Homo sapiens LTF (Lactotransferrin) (entries 1 to 175 of 351)

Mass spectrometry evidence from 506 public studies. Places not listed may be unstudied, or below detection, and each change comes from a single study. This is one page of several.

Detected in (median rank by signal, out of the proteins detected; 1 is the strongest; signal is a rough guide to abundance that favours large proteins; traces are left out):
• feces  no. 1 of 610 (1 study)
• tear fluid  no. 2 of 1800 (9 studies, middle half 1 to 3)
• neutrophils  no. 3 of 2900 (5 studies, 1 to 50)
• tear fluid and conjunctival cells  no. 2 of 1100 (1 study)
• leukocytes  no. 2 of 880 (1 study)
• blood neutrophils  no. 4 of 3500 (10 studies, middle half 1 to 5)
• ocular surface  no. 3 of 1600 (1 study)
• vertebra  no. 9 of 5700 (1 study)
• uterine fluid  no. 6 of 2400 (1 study)
• breast milk  no. 4 of 460 (1 study)
• pelvis  no. 14 of 5400 (1 study)
• white blood cells  no. 10 of 2100 (2 studies, 6 to 15)
• upper respiratory tract swabs (Homo sapiens with Severe acute respiratory syndrome coronavirus 2)  no. 8 of 1200 (1 study)
• vertebra bone marrow  no. 19 of 5400 (1 study)
• sputum  no. 9 of 960 (5 studies, 3 to 40)
• saliva (microbial community with Homo sapiens)  no. 10 of 1200 (2 studies, 1 to 20)
• kidney stone  no. 6 of 400 (1 study)
• semen  no. 11 of 1300 (2 studies, 6 to 16)
• nasal secretions  no. 12 of 1400 (1 study)
• gingival crevicular fluid (Homo sapiens with microbial community)  no. 16 of 2500 (1 study)
• low-density neutrophils  no. 21 of 3200 (1 study)
• skull  no. 26 of 4200 (2 studies, 21 to 32)
• cervix  no. 9 of 460 (1 study)
• pelvis bone marrow  no. 32 of 5500 (1 study)
• seminal plasma  no. 10 of 460 (2 studies, 6 to 13)
• bronchoalveolar lavage fluid  no. 19 of 1800 (5 studies, 8 to 39)
• skull bone marrow  no. 34 of 4300 (1 study)
• wound fluid  no. 15 of 750 (1 study)
• gingival crevicular fluid  no. 17 of 880 (1 study)
• vertebral bone marrow  no. 17 of 760 (1 study)
• bronchoalveolar lavage fluid (Homo sapiens with Severe acute respiratory syndrome coronavirus 2)  no. 18 of 720 (1 study)
• dental plaque (microbial community with Homo sapiens)  no. 36 of 2500 (1 study)
• prostate  no. 40 of 2500 (5 studies, 32 to 180)
• olfactory mucosa  no. 47 of 3300 (1 study)
• thrombus  no. 38 of 1800 (2 studies, 12 to 63)
• nasal mucosa  no. 46 of 2400 (2 studies, 36 to 55)
• head and neck squamous cell carcinoma tumor  no. 89 of 9200 (1 study)
• dental calculus (microbial community with Homo sapiens)  no. 9 of 86 (6 studies, 6 to 38)
• metastatic pancreatic ductal adenocarcinoma tumor  no. 84 of 7000 (1 study)
• saliva  no. 24 of 530 (16 studies, middle half 12 to 33)
• cerebrospinal fluid (Homo sapiens with Streptococcus pneumoniae)  no. 14 of 160 (1 study)
• lung alveoli  no. 48 of 1700 (1 study)
• alveoli  no. 45 of 1400 (1 study)
• cerebral thrombus  no. 30 of 530 (1 study)
• sperm  no. 65 of 2300 (3 studies, 2 to 580)
• seminal vesicle  no. 59 of 1800 (1 study)
• dental calculus  no. 9 of 38 (4 studies, 7 to 12)
• salivary gland stones  no. 20 of 190 (2 studies, 5 to 35)
• drain fluid  no. 60 of 1500 (1 study)
• breast  no. 70 of 1900 (5 studies, 33 to 550)
• vagina (microbial community with Homo sapiens)  no. 37 of 520 (1 study)
• pleura  no. 130 of 5500 (1 study)
• pancreatic tumor epithelium  no. 100 of 3200 (1 study)
• mural thrombus  no. 79 of 1700 (1 study)
• peripheral blood AML blasts  no. 140 of 5500 (1 study)
• surgical drain fluid  no. 79 of 1700 (1 study)
• glomeruli  no. 77 of 1600 (3 studies, 71 to 410)
• ovarian carcinoma  no. 130 of 4400 (1 study)
• lymph node perfusate  no. 77 of 1500 (1 study)
• vertebral bone  no. 40 of 360 (1 study)
• craniopharyngioma  no. 130 of 3600 (1 study)
• occipital artery  no. 140 of 4200 (1 study)
• pancreatic tumor  no. 110 of 2600 (3 studies, 81 to 130)
• liver metastasis  no. 190 of 7000 (1 study)
• honeycomb cyst airway  no. 140 of 3500 (1 study)
• tumor  no. 190 of 6200 (1 study)
• lung adenocarcinoma  no. 170 of 4800 (2 studies, 110 to 230)
• umbilical cord blood  no. 120 of 2200 (1 study)
• epithelium overlying fibroblastic foci  no. 130 of 2500 (1 study)
• pancreatic tumor stroma  no. 120 of 1900 (1 study)
• mammary gland  no. 81 of 950 (1 study)
• colorectal tumor  no. 170 of 4000 (5 studies, 65 to 670)
• spleen  no. 150 of 3200 (1 study)
• decidua  no. 120 of 1900 (1 study)
• bile duct  no. 160 of 2800 (2 studies, 120 to 190)
• metastatic tumor  no. 140 of 2100 (1 study)
• temporal artery  no. 220 of 4200 (1 study)
• uterosacral ligament  no. 100 of 870 (1 study)
• distal colon  no. 150 of 1600 (1 study)
• fibroblastic foci  no. 170 of 2000 (2 studies, 160 to 180)
• mature scar  no. 140 of 1400 (1 study)
• lung tumor  no. 270 of 4700 (5 studies, 100 to 570)
• municipal wastewater influent (microbial community with Homo sapiens)  no. 380 of 9000 (1 study)
• acute myeloid leukemia cells  no. 260 of 4300 (1 study)
• oral squamous cell carcinoma tissue  no. 170 of 1700 (1 study)
• lymph  no. 66 of 250 (1 study)
• red blood cells  no. 93 of 470 (4 studies, 51 to 180)
• cerebrospinal fluid  no. 140 of 1000 (11 studies, middle half 110 to 410)
• intervertebral disc (Homo sapiens with Mycobacterium tuberculosis)  no. 160 of 1400 (1 study)
• stool  no. 87 of 370 (1 study)
• urine  no. 120 of 730 (13 studies, middle half 92 to 500)
• lung  no. 260 of 3200 (8 studies, middle half 170 to 460)
• gastric tumor stroma  no. 180 of 1500 (1 study)
• blood  no. 140 of 950 (3 studies, 62 to 190)
• tumor interstitial fluid  no. 230 of 2200 (1 study)
• melanoma  no. 380 of 6100 (2 studies, 190 to 580)
• epiretinal membrane  no. 170 of 1200 (1 study)
• sonicate fluid  no. 230 of 1900 (2 studies, 200 to 270)
• small airway  no. 280 of 2600 (1 study)
• ileum  no. 340 of 3500 (1 study)
• buccal epithelial cells  no. 120 of 440 (1 study)
• skin  no. 350 of 3400 (9 studies, middle half 280 to 1500)
• breast lobules  no. 180 of 900 (1 study)
• skeletal muscle fibers  no. 270 of 2000 (6 studies, 200 to 1400)
• pancreatic stroma  no. 280 of 2000 (1 study)
• feces (microbial community with Homo sapiens)  no. 260 of 1600 (2 studies, 110 to 400)
• skin mast cells  no. 350 of 2900 (1 study)
• urinary bladder  no. 360 of 3100 (2 studies, 340 to 380)
• oral squamous cell carcinoma  no. 450 of 4600 (1 study)
• abdominal aorta  no. 170 of 600 (1 study)
• colon submucosa/wall  no. 390 of 3000 (1 study)
• exocrine pancreas parenchyma  no. 360 of 2500 (1 study)
• peripheral blood leukemia cells  no. 550 of 5600 (3 studies, 190 to 2900)
• tubulointerstitium  no. 260 of 1300 (1 study)
• subcutaneous adipose tissue  no. 520 of 4800 (2 studies, 440 to 590)
• peripheral blood mononuclear cells  no. 610 of 6100 (4 studies, 78 to 1400)
• skin epidermis  no. 120 of 240 (1 study)
• inner limiting membrane  no. 210 of 670 (1 study)
• medulloblastoma tumor  no. 730 of 8300 (1 study)
• tonsil  no. 490 of 3600 (2 studies, 320 to 660)
• proximal colon  no. 330 of 1600 (1 study)
• glomerulus  no. 360 of 1800 (5 studies, 130 to 680)
• rectal cancer  no. 550 of 4000 (1 study)
• skin dermal-epidermal junction  no. 270 of 920 (1 study)
• kidney  no. 550 of 3400 (6 studies, 230 to 790)
• esophagus  no. 650 of 4600 (4 studies, 60 to 2100)
• blood plasma  no. 220 of 440 (19 studies, middle half 140 to 270)
• blood serum  no. 220 of 440 (12 studies, middle half 170 to 300)
• synovial fluid  no. 210 of 400 (2 studies)
• thoracic aorta  no. 870 of 6800 (1 study)
• gastric tumor tissue  no. 410 of 1500 (1 study)
• anus  no. 540 of 2600 (1 study)
• liver  no. 740 of 4800 (18 studies, middle half 570 to 1300)
• carotid atherosclerotic plaque  no. 590 of 3000 (2 studies, 400 to 780)
• meninges  no. 570 of 2800 (2 studies, 560 to 570)
• adipose tissue mast cells  no. 590 of 3000 (1 study)
• intervertebral disc  no. 400 of 1400 (1 study)
• amniotic fluid  no. 450 of 1700 (2 studies, 450 to 460)
• kidney tubulointerstitium  no. 950 of 6800 (1 study)
• aqueous humor  no. 330 of 780 (5 studies, 200 to 550)
• sweat  no. 360 of 920 (2 studies, 330 to 390)
• gastric tumor tissue immune cells  no. 480 of 1600 (1 study)
• visceral adipose tissue  no. 590 of 2500 (1 study)
• vitreous humor  no. 280 of 550 (2 studies, 190 to 370)
• AML blasts  no. 860 of 5000 (1 study)
• trigeminal ganglion  no. 590 of 2300 (1 study)
• arterial media  no. 330 of 670 (1 study)
• Burkitt lymphoma tumor  no. 900 of 4900 (1 study)
• mobilized peripheral blood CD34+ cells  no. 1200 of 8300 (1 study)
• sural nerve  no. 410 of 920 (1 study)
• ovary  no. 640 of 2300 (1 study)
• breast tumor  no. 770 of 3200 (9 studies, middle half 250 to 1300)
• ovarian tumor  no. 1200 of 7300 (3 studies, 180 to 2500)
• skeletal muscle  no. 890 of 4200 (5 studies, 840 to 2000)
• bile  no. 640 of 2000 (2 studies, 370 to 900)
• lung airway cells  no. 550 of 1500 (1 study)
• thyroid  no. 630 of 1900 (2 studies, 580 to 690)
• intestine  no. 680 of 2200 (1 study)
• coronary artery  no. 440 of 880 (1 study)
• hepatic stellate cells  no. 1200 of 6400 (1 study)
• soleus muscle  no. 1100 of 4700 (2 studies, 470 to 1700)
• synovial membrane  no. 1400 of 7000 (1 study)
• colorectal adenoma  no. 1200 of 5200 (2 studies, 1000 to 1500)
• retina  no. 780 of 2100 (1 study)
• type 1 skeletal muscle fibers  no. 750 of 1900 (1 study)
• bone marrow plasma cells  no. 1100 of 3900 (1 study)
• mitral valve  no. 960 of 3000 (1 study)
• colon  no. 1200 of 4300 (6 studies, 14 to 2700)
• gingiva  no. 690 of 1400 (1 study)
• exocrine pancreas  no. 1500 of 6700 (1 study)
• endometrium  no. 1200 of 4000 (1 study)
• thyroid gland  no. 1200 of 4100 (2 studies, 1100 to 1400)
• pancreas  no. 1300 of 4500 (5 studies, 920 to 4100)
• amnion  no. 920 of 2100 (1 study)
• NP/inner annulus fibrosus  no. 640 of 990 (1 study)